## TonB (BT_3898) in Bacteroides thetaiotaomicron

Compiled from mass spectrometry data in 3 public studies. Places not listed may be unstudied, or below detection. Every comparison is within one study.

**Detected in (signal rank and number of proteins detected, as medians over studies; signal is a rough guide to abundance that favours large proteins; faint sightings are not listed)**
• cultured cells  rank 1200 of 2000 (2 studies, 1100 to 1300)

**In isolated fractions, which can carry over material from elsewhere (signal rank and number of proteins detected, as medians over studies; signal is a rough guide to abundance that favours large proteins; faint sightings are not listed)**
• cultured cells, outer membrane vesicles  rank 210 of 760 (1 study)

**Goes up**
• outer membrane vesicles from cultures of Bacteroides thetaiotaomicron VPI-5482 | glucose-6-phosphate dehydrogenase (BT1221) deletion vs wild type | 2.1x (n=5)

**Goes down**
• whole cells of Bacteroides thetaiotaomicron VPI-5482 | ppGpp0 in rokA deletion vs rokA deletion alone | 1.6x (n=5)